# nup153.L, Nuclear pore complex protein Nup153 isoform X1, Xenopus laevis

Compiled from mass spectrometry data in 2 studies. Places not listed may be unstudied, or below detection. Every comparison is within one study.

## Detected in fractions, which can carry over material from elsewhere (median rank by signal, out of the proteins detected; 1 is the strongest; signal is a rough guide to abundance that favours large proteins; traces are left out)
egg extract, chromatin — #38 of 460 (1 study)

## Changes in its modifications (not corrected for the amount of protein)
S346 phosphorylation (A0A8J1KYA8): Gwl depletion vs control antibody, at germinal vesicle breakdown, in progesterone-matured Xenopus laevis oocytes injected with HA-TRIM21 mRNA: quantified only in control GVBD (n=5)
S346 phosphorylation (A0A8J1KYA8): Gwl depletion vs control antibody, 4 h after germinal vesicle breakdown, in progesterone-matured Xenopus laevis oocytes injected with HA-TRIM21 mRNA: quantified only in control GVBD+4h (n=5)
S348 phosphorylation (A0A8J1KYA8): Gwl depletion vs control antibody, 4 h after germinal vesicle breakdown, in progesterone-matured Xenopus laevis oocytes injected with HA-TRIM21 mRNA: quantified only in control GVBD+4h (n=5)
S646 phosphorylation (A0A8J1KYA8): Gwl depletion vs control antibody, at germinal vesicle breakdown, in progesterone-matured Xenopus laevis oocytes injected with HA-TRIM21 mRNA: 20-fold lower (n=5)
S646 phosphorylation (A0A8J1KYA8): Gwl depletion vs control antibody, 4 h after germinal vesicle breakdown, in progesterone-matured Xenopus laevis oocytes injected with HA-TRIM21 mRNA: 16-fold lower (n=5)
T353 phosphorylation (A0A8J1KYA8): Gwl depletion vs control antibody, 4 h after germinal vesicle breakdown, in progesterone-matured Xenopus laevis oocytes injected with HA-TRIM21 mRNA: 10-fold lower (n=5)